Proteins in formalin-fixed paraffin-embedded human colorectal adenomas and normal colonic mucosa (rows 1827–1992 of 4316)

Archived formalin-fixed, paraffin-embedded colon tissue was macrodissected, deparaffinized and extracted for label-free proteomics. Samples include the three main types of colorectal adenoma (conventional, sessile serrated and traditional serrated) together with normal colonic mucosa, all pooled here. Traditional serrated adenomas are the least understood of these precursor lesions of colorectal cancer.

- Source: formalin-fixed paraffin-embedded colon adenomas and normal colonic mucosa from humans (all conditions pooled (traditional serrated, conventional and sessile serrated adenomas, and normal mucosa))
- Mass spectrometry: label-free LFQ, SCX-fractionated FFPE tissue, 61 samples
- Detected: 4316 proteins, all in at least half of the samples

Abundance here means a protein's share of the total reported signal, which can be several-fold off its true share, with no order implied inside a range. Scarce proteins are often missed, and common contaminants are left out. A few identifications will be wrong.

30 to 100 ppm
Palmitoyl-protein thioesterase ABHD10, mitochondrial (ABHD10) [Q9NUJ1]; Abl interactor 1 (ABI1) [Q8IZP0]; Short/branched chain specific acyl-CoA dehydrogenase, mitochondrial (ACADSB) [P45954]; Acyl-coenzyme A thioesterase 11 (ACOT11) [Q8WXI4]; Actin-like protein 6A (ACTL6A) [O96019]; Disintegrin and metalloproteinase domain-containing protein 10 (ADAM10) [O14672]; S-adenosylhomocysteine hydrolase-like protein 1 (AHCYL1) [O43865]; Adenylate kinase 4, mitochondrial (AK4) [P27144]; Chitobiosyldiphosphodolichol beta-mannosyltransferase (ALG1) [Q9BT22]; Protein AMBP (AMBP) [P02760]; Ankyrin repeat and KH domain-containing protein 1 (ANKHD1) [Q8IWZ3]; Apolipoprotein L2 (APOL2) [Q9BQE5]; DCC-interacting protein 13-alpha (APPL1) [Q9UKG1]; ADP-ribosylation factor GTPase-activating protein 2 (ARFGAP2) [Q8N6H7]; Brefeldin A-inhibited guanine nucleotide-exchange protein 2 (ARFGEF2) [Q9Y6D5]; Rho GTPase-activating protein 17 (ARHGAP17) [Q68EM7]; Rho guanine nucleotide exchange factor 2 (ARHGEF2) [Q92974]; Beta-arrestin-1 (ARRB1) [P49407]; Aspartyl/asparaginyl beta-hydroxylase (ASPH) [Q12797]; Ubiquitin-like-conjugating enzyme ATG3 (ATG3) [Q9NT62]; Sodium/potassium-transporting ATPase subunit beta-3 (ATP1B3) [P54709]; V-type proton ATPase subunit E 1 (ATP6V1E1) [P36543]; Ataxin-10 (ATXN10) [Q9UBB4]; Zinc-alpha-2-glycoprotein (AZGP1) [P25311]; Mitochondrial chaperone BCS1 (BCS1L) [Q9Y276]; Bleomycin hydrolase (BLMH) [Q13867]; Transcription factor BTF3 homolog 4 (BTF3L4) [Q96K17]; Complement C1q subcomponent subunit B (C1QB) [P02746]; Complement component C9 (C9) [P02748]; CD99 antigen (CD99) [P14209].
CDKN2A-interacting protein (CDKN2AIP) [Q9NXV6]; Chitinase domain-containing protein 1 (CHID1) [Q9BWS9]; Metal transporter CNNM4 (CNNM4) [Q6P4Q7]; Conserved oligomeric Golgi complex subunit 4 (COG4) [Q6PIW8]; Carboxypeptidase D (CPD) [O75976]; Serine/threonine-protein phosphatase CPPED1 (CPPED1) [Q9BRF8]; Crk-like protein (CRKL) [P46109]; Beta/gamma crystallin domain-containing protein 1 (CRYBG1) [Q9Y4K1]; Tyrosine-protein kinase CSK (CSK) [P41240]; Casein kinase I isoform alpha (CSNK1A1/CSNK1A1L) [P48729]; C-terminal-binding protein 2 (CTBP2) [P56545]; Catenin alpha-2 (CTNNA2) [P26232]; Cullin-4A (CUL4A) [Q13619]; Small ribosomal subunit protein mS29 (DAP3) [P51398]; Protein DDI1 homolog 2 (DDI2) [Q5TDH0]; Disco-interacting protein 2 homolog B (DIP2B) [Q9P265]; DnaJ homolog subfamily A member 1 (DNAJA1) [P31689]; DnaJ homolog subfamily C member 7 (DNAJC7) [Q99615]; DnaJ homolog subfamily C member 9 (DNAJC9) [Q8WXX5]; 5-hydroxymethyl-dUMP N-hydrolase (DNPH1) [O43598]; Desmocollin-2 (DSC2) [Q02487]; Dynein light chain roadblock-type 1 (DYNLRB1/DYNLRB2) [Q9NP97]; Enhancer of mRNA-decapping protein 4 (EDC4) [Q6P2E9]; Interferon-induced, double-stranded RNA-activated protein kinase (EIF2AK2) [P19525]; Prothrombin (F2) [P00734]; Fumarylacetoacetase (FAH) [P16930]; Protein FAM107B (FAM107B) [Q9H098]; Squalene synthase (FDFT1) [P37268]; Peptidyl-prolyl cis-trans isomerase FKBP5 (FKBP5) [Q13451]; Ras GTPase-activating protein-binding protein 2 (G3BP2) [Q9UN86].
Lysosomal alpha-glucosidase (GAA) [P10253]; 1,4-alpha-glucan-branching enzyme (GBE1) [Q04446]; GRIP and coiled-coil domain-containing protein 2 (GCC2) [Q8IWJ2]; Guanine nucleotide-binding protein G(i) subunit alpha-3 (GNAI3) [P08754]; Golgin subfamily A member 4 (GOLGA4) [Q13439]; Golgi reassembly-stacking protein 2 (GORASP2) [Q9H8Y8]; Gephyrin (GPHN) [Q9NQX3]; GDH/6PGL endoplasmic bifunctional protein (H6PD) [O95479]; Heme-binding protein 2 (HEBP2) [Q9Y5Z4]; E3 ubiquitin-protein ligase HECTD3 (HECTD3) [Q5T447]; Hydroxymethylglutaryl-CoA synthase, cytoplasmic (HMGCS1) [Q01581]; HCLS1-binding protein 3 (HS1BP3) [Q53T59]; 17S U2 SnRNP complex component HTATSF1 (HTATSF1) [O43719]; Insulin-like growth factor 2 mRNA-binding protein 2 (IGF2BP2) [Q9Y6M1]; Interferon regulatory factor 2-binding protein 2 (IRF2BP2) [Q7Z5L9]; Integrin alpha-V (ITGAV) [P06756]; Jupiter microtubule associated homolog 2 (JPT2) [Q9H910]; Ragulator complex protein LAMTOR1 (LAMTOR1) [Q6IAA8]; Leucine--tRNA ligase, mitochondrial (LARS2) [Q15031]; Lysophosphatidylcholine acyltransferase 2 (LPCAT2) [Q7L5N7]; U6 snRNA-associated Sm-like protein LSm2 (LSM2) [Q9Y333]; U6 snRNA-associated Sm-like protein LSm8 (LSM8) [O95777]; Protein mago nashi homolog 2 (MAGOHB) [Q96A72]; Mitogen-activated protein kinase 13 (MAPK13) [O15264]; Serine/threonine-protein kinase MARK2 (MARK2) [Q7KZI7]; Cell surface glycoprotein MUC18 (MCAM) [P43121]; Malignant T-cell-amplified sequence 1 (MCTS1) [Q9ULC4]; Methionine aminopeptidase 2 (METAP2) [P50579]; Misshapen-like kinase 1 (MINK1) [Q8N4C8]; Large ribosomal subunit protein mL39 (MRPL39) [Q9NYK5].
Large ribosomal subunit protein uL4m (MRPL4) [Q9BYD3]; Small ribosomal subunit protein mS34 (MRPS34) [P82930]; Neurobeachin-like protein 2 (NBEAL2) [Q6ZNJ1]; NADH dehydrogenase [ubiquinone] 1 beta subcomplex subunit 3 (NDUFB3) [O43676]; Magnesium-dependent phosphatase 1 (NEDD8-MDP1) [E9PL57]; Sterol-4-alpha-carboxylate 3-dehydrogenase, decarboxylating (NSDHL) [Q15738]; 5-nucleotidase (NT5C3) [B9A035]; Nuclear pore complex protein Nup155 (NUP155) [O75694]; Ornithine aminotransferase, mitochondrial (OAT) [P04181]; Polyadenylate-binding protein 4 (PABPC4) [Q13310]; Platelet-activating factor acetylhydrolase IB subunit alpha2 (PAFAH1B2) [P68402]; Platelet-activating factor acetylhydrolase IB subunit alpha1 (PAFAH1B3) [Q15102]; Ethanolamine-phosphate cytidylyltransferase (PCYT2) [Q99447]; Programmed cell death protein 5 (PDCD5) [O14737]; Peflin (PEF1) [Q9UBV8]; Xaa-Pro dipeptidase (PEPD) [P12955]; Prefoldin subunit 2 (PFDN2) [Q9UHV9]; Prefoldin subunit 6 (PFDN6) [O15212]; Phosphatidylinositol 3-kinase catalytic subunit type 3 (PIK3C3) [Q8NEB9]; Phosphomevalonate kinase (PMVK) [Q15126]; DNA-directed RNA polymerase II subunit RPB1 (POLR2A) [P24928]; Periplakin (PPL) [O60437]; Serine/threonine-protein phosphatase 2A 56 kDa regulatory subunit epsilon isoform (PPP2R5E) [Q16537]; Calcineurin subunit B type 1 (PPP3R1) [P63098]; Serine/threonine-protein phosphatase 5 (PPP5C) [P53041]; Protein PRRC2C (PRRC2C) [Q9Y520]; Peroxiredoxin-like 2A (PRXL2A) [Q9BRX8]; Small ribosomal subunit protein mS39 (PTCD3) [Q96EY7]; Tyrosine-protein phosphatase non-receptor type 1 (PTPN1) [P18031]; Transcriptional activator protein Pur-alpha (PURA) [Q00577].
Stabilin-1 (Q0PNF2); Ras-related protein Rab-1B (RAB1B) [Q9H0U4]; Rab GTPase-activating protein 1 (RABGAP1) [Q9Y3P9]; Rab-like protein 6 (RABL6) [Q3YEC7]; DNA repair protein RAD50 (RAD50) [Q92878]; Ras-related protein Ral-A (RALA) [P11233]; Ras-related protein Rap-1A (RAP1A) [P62834]; RNA-binding protein 8A (RBM8A) [Q9Y5S9]; Retinol dehydrogenase 11 (RDH11) [Q8TC12]; Protein SCO1 homolog, mitochondrial (SCO1) [O75880]; Syndecan-1 (SDC1) [P18827]; Protein SEC13 homolog (SEC13) [P55735]; Protein transport protein Sec24A (SEC24A) [O95486]; Selenoprotein H (SELENOH) [Q8IZQ5]; Serpin B9 (SERPINB9) [P50453]; Splicing factor 1 (SF1) [Q15637]; Long-chain fatty acid transport protein 2 (SLC27A2) [O14975]; Adenosine 3'-phospho 5'-phosphosulfate transporter 1 (SLC35B2) [Q8TB61]; Spermine synthase (SMS) [P52788]; SNW domain-containing protein 1 (SNW1) [Q13573]; Sorting nexin-5 (SNX5) [Q9Y5X3]; Sorbin and SH3 domain-containing protein 2 (SORBS2) [O94875]; SRSF protein kinase 1 (SRPK1) [Q96SB4]; Serine/arginine-rich splicing factor 5 (SRSF5) [Q13243]; Protein phosphatase Slingshot homolog 3 (SSH3) [Q8TE77]; Suppressor of tumorigenicity 14 protein (ST14) [Q9Y5Y6]; Double-stranded RNA-binding protein Staufen homolog 1 (STAU1) [O95793]; Syntaxin-binding protein 3 (STXBP3) [O00186]; Synapse-associated protein 1 (SYAP1) [Q96A49]; Synaptotagmin-like protein 2 (SYTL2) [A0A0U1RR07].
FAST kinase domain-containing protein 4 (TBRG4) [Q969Z0]; Transcription elongation factor A protein 1 (TCEA1) [P23193]; Thymocyte nuclear protein 1 (THYN1) [Q9P016]; Mitochondrial import inner membrane translocase subunit TIM50 (TIMM50) [Q3ZCQ8]; Transmembrane 9 superfamily member 2 (TM9SF2) [Q99805]; Transmembrane 9 superfamily member 4 (TM9SF4) [Q92544]; Transmembrane protein 205 (TMEM205) [Q6UW68]; Toll-interacting protein (TOLLIP) [Q9H0E2]; Target of Myb1 membrane trafficking protein (TOM1) [O60784]; Mitochondrial import receptor subunit TOM40 homolog (TOMM40) [O96008]; Tubulin beta-6 chain (TUBB6) [Q9BUF5]; Ubiquilin-1 (UBQLN1) [Q9UMX0]; UDP-glucuronosyltransferase 1A10 (UGT1A10) [Q9HAW8]; Ubiquitin carboxyl-terminal hydrolase 47 (USP47) [Q96K76]; Prefoldin subunit 3 (VBP1) [P61758]; WW domain-binding protein 11 (WBP11) [Q9Y2W2].